# TG 16:0_18:2_24:5

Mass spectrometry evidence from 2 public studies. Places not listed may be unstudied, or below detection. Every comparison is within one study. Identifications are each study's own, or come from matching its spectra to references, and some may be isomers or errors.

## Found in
blood serum (Homo sapiens)  1 study
brown adipose tissue (Mus musculus)  1 study
liver (Mus musculus)  1 study
testis (Mus musculus)  1 study
white adipose tissue (Mus musculus)  1 study